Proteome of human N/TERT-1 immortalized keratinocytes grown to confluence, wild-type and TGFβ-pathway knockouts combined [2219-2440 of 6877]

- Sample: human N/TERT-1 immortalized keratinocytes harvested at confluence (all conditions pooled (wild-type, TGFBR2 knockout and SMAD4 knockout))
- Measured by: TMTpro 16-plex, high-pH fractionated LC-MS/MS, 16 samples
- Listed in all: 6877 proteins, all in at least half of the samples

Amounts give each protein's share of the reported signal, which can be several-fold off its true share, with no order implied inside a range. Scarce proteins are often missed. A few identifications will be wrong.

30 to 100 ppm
- ABCB8 – Mitochondrial potassium channel ATP-binding subunit
- ABCF1 – ATP-binding cassette sub-family F member 1
- ABHD11 – sn-1-specific diacylglycerol lipase ABHD11
- ABI1 – Abl interactor 1
- ACAD8 – Isobutyryl-CoA dehydrogenase, mitochondrial
- ACOT8 – Acyl-coenzyme A thioesterase 8
- ACOX3 – Peroxisomal acyl-coenzyme A oxidase 3
- ADD3 – Gamma-adducin
- ADPGK – ADP-dependent glucokinase
- AGA – N(4)-(beta-N-acetylglucosaminyl)-L-asparaginase
- AIMP1 – Aminoacyl tRNA synthase complex-interacting multifunctional protein 1
- ANK3 – Ankyrin-3
- AP1G2 – AP-1 complex subunit gamma-like 2
- AP3D1 – AP-3 complex subunit delta-1
- ARHGDIA – Rho GDP-dissociation inhibitor 1
- ARID1B – AT-rich interactive domain-containing protein 1B
- ARL8A – ADP-ribosylation factor-like protein 8A
- ARMCX3 – Armadillo repeat-containing X-linked protein 3
- ATP6AP2 – Renin receptor
- ATP6V0C – V-type proton ATPase 16 kDa proteolipid subunit c
- ATP6V1H – V-type proton ATPase subunit H
- BAX – Apoptosis regulator BAX
- BPHL – Serine hydrolase BPHL
- BTF3 – Transcription factor BTF3
- BUD31 – Protein BUD31 homolog
- CAVIN2 – Caveolae-associated protein 2
- CBX1 – Chromobox protein homolog 1
- CD82 – CD82 antigen
- CDKN2AIP – CDKN2A-interacting protein
- CHCHD2 – Coiled-coil-helix-coiled-coil-helix domain-containing protein 2
- CHCHD6 – MICOS complex subunit MIC25
- CHD3 – Chromodomain-helicase-DNA-binding protein 3
- CHMP4B – Charged multivesicular body protein 4b
- CHPF2 – Chondroitin sulfate glucuronyltransferase
- CLSTN1 – Calsyntenin-1
- CNNM4 – Metal transporter CNNM4
- CNPY2 – Protein canopy homolog 2
- COA3 – Cytochrome c oxidase assembly factor 3 homolog, mitochondrial
- COIL – Coilin
- COPS2 – COP9 signalosome complex subunit 2
- CORO1A – Coronin-1A
- CRELD2 – Protein disulfide isomerase CRELD2
- CTBP2 – C-terminal-binding protein 2
- DAPK3 – Death-associated protein kinase 3
- DBI – Acyl-CoA-binding protein
- DCAKD – Dephospho-CoA kinase domain-containing protein
- DCTN1 – Dynactin subunit 1
- DCTN2 – Dynactin subunit 2
- DDX41 – Probable ATP-dependent RNA helicase DDX41
- DDX51 – ATP-dependent RNA helicase DDX51
- DDX52 – Probable ATP-dependent RNA helicase DDX52
- DHODH – Dihydroorotate dehydrogenase (quinone), mitochondrial
- DLG5 – Disks large homolog 5
- DNAJB1 – DnaJ homolog subfamily B member 1
- DPY30 – Protein dpy-30 homolog
- DRG1 – Developmentally-regulated GTP-binding protein 1
- DUSP11 – RNA/RNP complex-1-interacting phosphatase
- DUT – Deoxyuridine 5'-triphosphate nucleotidohydrolase, mitochondrial
- EBP – 3-beta-hydroxysteroid-Delta(8),Delta(7)-isomerase
- ECHDC1 – Ethylmalonyl-CoA decarboxylase
- EDEM3 – ER degradation-enhancing alpha-mannosidase-like protein 3
- EHD4 – EH domain-containing protein 4
- EHMT1 – Histone-lysine N-methyltransferase EHMT1
- EIF1AY – Eukaryotic translation initiation factor 1A, Y-chromosomal
- ELOA – Elongin-A
- EMC4 – ER membrane protein complex subunit 4
- EMC8 – ER membrane protein complex subunit 8
- ERCC2 – General transcription and DNA repair factor IIH helicase subunit XPD
- ERCC3 – General transcription and DNA repair factor IIH helicase/translocase subunit XPB
- ERG28 – Ergosterol biosynthetic protein 28 homolog
- EXOSC6 – Exosome complex component MTR3
- FABP5 – Fatty acid-binding protein 5
- FERMT1 – Fermitin family homolog 1
- FIP1L1 – Pre-mRNA 3'-end-processing factor FIP1
- FYTTD1 – UAP56-interacting factor
- FZD6 – Frizzled-6
- GALNT6 – Polypeptide N-acetylgalactosaminyltransferase 6
- GAS6 – Growth arrest-specific protein 6
- GCDH – Glutaryl-CoA dehydrogenase, mitochondrial
- GOLGA1 – Golgin subfamily A member 1
- GOLPH3 – Golgi phosphoprotein 3
- GORASP2 – Golgi reassembly-stacking protein 2
- GPAA1 – GPI-anchor transamidase component GPAA1
- GPATCH8 – G patch domain-containing protein 8
- GPI – Glucose-6-phosphate isomerase
- GPR107 – Protein GPR107
- GSR – Glutathione reductase, mitochondrial
- GTF3C2 – General transcription factor 3C polypeptide 2
- GTF3C5 – General transcription factor 3C polypeptide 5
- H1-1 – Histone H1.1
- HDGF – Hepatoma-derived growth factor
- HEBP1 – Heme-binding protein 1
- HGS – Hepatocyte growth factor-regulated tyrosine kinase substrate
- HSD17B7 – 3-keto-steroid reductase/17-beta-hydroxysteroid dehydrogenase 7
- IDH1 – Isocitrate dehydrogenase [NADP] cytoplasmic
- IGFBP2 – Insulin-like growth factor-binding protein 2
- IMP4 – U3 small nucleolar ribonucleoprotein protein IMP4
- IMPDH2 – Inosine-5'-monophosphate dehydrogenase 2
- INTS6 – Integrator complex subunit 6
- IPO7 – Importin-7
- ISY1 – Pre-mRNA-splicing factor ISY1 homolog
- KIAA0319L – Dyslexia-associated protein KIAA0319-like protein
- KMT2A – Histone-lysine N-methyltransferase 2A
- L2HGDH – L-2-hydroxyglutarate dehydrogenase, mitochondrial
- LAMTOR5 – Ragulator complex protein LAMTOR5
- LASP1 – LIM and SH3 domain protein 1
- LGMN – Legumain
- LSR – Lipolysis-stimulated lipoprotein receptor
- LYN – Tyrosine-protein kinase Lyn
- LYPLA1 – Acyl-protein thioesterase 1
- M6PR – Cation-dependent mannose-6-phosphate receptor
- MAD1L1 – Mitotic spindle assembly checkpoint protein MAD1
- MAK16 – Protein MAK16 homolog
- MAN1A2 – Mannosyl-oligosaccharide 1,2-alpha-mannosidase IB
- MAN1B1 – Endoplasmic reticulum mannosyl-oligosaccharide 1,2-alpha-mannosidase
- MBOAT2 – Membrane-bound glycerophospholipid O-acyltransferase 2
- MCCC1 – Methylcrotonoyl-CoA carboxylase subunit alpha, mitochondrial
- MED1 – Mediator of RNA polymerase II transcription subunit 1
- MED17 – Mediator of RNA polymerase II transcription subunit 17
- MED23 – Mediator of RNA polymerase II transcription subunit 23
- MED8 – Mediator of RNA polymerase II transcription subunit 8
- MEPCE – 7SK snRNA methylphosphate capping enzyme
- MFGE8 – Lactadherin
- MFN1 – Mitofusin-1
- MFSD10 – Major facilitator superfamily domain-containing protein 10
- MICALL1 – MICAL-like protein 1
- MLF2 – Myeloid leukemia factor 2
- MPZL1 – Myelin protein zero-like protein 1
- MRPL20 – Large ribosomal subunit protein bL20m
- MRPL30 – Large ribosomal subunit protein uL30m
- MRPS25 – Small ribosomal subunit protein mS25
- MRPS30 – Large ribosomal subunit protein mL65
- MT-ND2 – NADH-ubiquinone oxidoreductase chain 2
- MTOR – Serine/threonine-protein kinase mTOR
- NDUFAF7 – Protein arginine methyltransferase NDUFAF7, mitochondrial
- NDUFB9 – NADH dehydrogenase [ubiquinone] 1 beta subcomplex subunit 9
- NDUFS6 – NADH dehydrogenase [ubiquinone] iron-sulfur protein 6, mitochondrial
- NELFB – Negative elongation factor B
- NHP2 – H/ACA ribonucleoprotein complex subunit 2
- NOM1 – Nucleolar MIF4G domain-containing protein 1
- NQO1 – NAD(P)H dehydrogenase [quinone] 1
- NT5C3A – Cytosolic 5'-nucleotidase 3A
- NUBPL – Iron-sulfur cluster transfer protein NUBPL
- NUP37 – Nucleoporin Nup37
- PALLD – Palladin
- PALS1 – Protein PALS1
- PCCB – Propionyl-CoA carboxylase beta chain, mitochondrial
- PEX11B – Peroxisomal membrane protein 11B
- PFKP – ATP-dependent 6-phosphofructokinase, platelet type
- PIGU – GPI-anchor transamidase component PIGU
- PLXNB1 – Plexin-B1
- POFUT2 – GDP-fucose protein O-fucosyltransferase 2
- POLR2E – DNA-directed RNA polymerases I, II, and III subunit RPABC1
- PPA1 – Inorganic pyrophosphatase
- PPP1R8 – Nuclear inhibitor of protein phosphatase 1
- PPP2R5E – Serine/threonine-protein phosphatase 2A 56 kDa regulatory subunit epsilon isoform
- PPP3R1 – Calcineurin subunit B type 1
- PPWD1 – Peptidylprolyl isomerase domain and WD repeat-containing protein 1
- PRNP – Major prion protein
- PROM2 – Prominin-2
- PTGES3 – Prostaglandin E synthase 3
- PUM1 – Pumilio homolog 1
- PURA – Transcriptional activator protein Pur-alpha
- RAB11FIP1 – Rab11 family-interacting protein 1
- RAB21 – Ras-related protein Rab-21
- RAB27A – Ras-related protein Rab-27A
- RAB29 – Ras-related protein Rab-7L1
- RAB5B – Ras-related protein Rab-5B
- RAB7B – Ras-related protein Rab-7b
- RAB9A – Ras-related protein Rab-9A
- RBBP5 – Retinoblastoma-binding protein 5
- RBM45 – RNA-binding protein 45
- REEP3 – Receptor expression-enhancing protein 3
- REXO4 – RNA exonuclease 4
- RINT1 – RAD50-interacting protein 1
- RNH1 – Ribonuclease inhibitor
- RPF1 – Ribosome production factor 1
- SAMHD1 – Deoxynucleoside triphosphate triphosphohydrolase SAMHD1
- SCFD2 – Sec1 family domain-containing protein 2
- SDK2 – Protein sidekick-2
- SEMA4B – Semaphorin-4B
- SET – Protein SET
- SETD2 – Histone-lysine N-methyltransferase SETD2
- SFSWAP – Splicing factor, suppressor of white-apricot homolog
- SH3PXD2A – SH3 and PX domain-containing protein 2A
- SLC20A2 – Sodium-dependent phosphate transporter 2
- SLFN5 – Schlafen family member 5
- SNX6 – Sorting nexin-6
- SNX9 – Sorting nexin-9
- SPINT2 – Kunitz-type protease inhibitor 2
- SRBD1 – S1 RNA-binding domain-containing protein 1
- SRC – Proto-oncogene tyrosine-protein kinase Src
- SSR3 – Translocon-associated protein subunit gamma
- STBD1 – Starch-binding domain-containing protein 1
- STK11IP – Serine/threonine-protein kinase 11-interacting protein
- STX8 – Syntaxin-8
- STXBP2 – Syntaxin-binding protein 2
- SURF1 – Surfeit locus protein 1
- SYTL1 – Synaptotagmin-like protein 1
- TFAP2A – Transcription factor AP-2-alpha
- TFB1M – Dimethyladenosine transferase 1, mitochondrial
- TFIP11 – Tuftelin-interacting protein 11
- TGOLN2 – Trans-Golgi network integral membrane protein 2
- THOC7 – THO complex subunit 7
- TMCO1 – Calcium load-activated calcium channel
- TMED4 – Transmembrane emp24 domain-containing protein 4
- TMEM245 – Transmembrane protein 245
- TMEM40 – Transmembrane protein 40
- TMEM63B – Mechanosensitive cation channel TMEM63B
- TOM1L2 – TOM1-like protein 2
- TOR1B – Torsin-1B
- TPT1 – Translationally-controlled tumor protein
- TRIP4 – Activating signal cointegrator 1
- TRMT1L – tRNA (guanine(27)-N(2))-dimethyltransferase
- TRMT6 – tRNA (adenine(58)-N(1))-methyltransferase non-catalytic subunit TRM6
- TUSC3 – Dolichyl-diphosphooligosaccharide--protein glycosyltransferase subunit TUSC3
- UQCR10 – Cytochrome b-c1 complex subunit 9
- UQCRH – Cytochrome b-c1 complex subunit 6, mitochondrial
- USE1 – Vesicle transport protein USE1
- VPS11 – Vacuolar protein sorting-associated protein 11 homolog
- VTI1A – Vesicle transport through interaction with t-SNAREs homolog 1A
- XPNPEP3 – Xaa-Pro aminopeptidase 3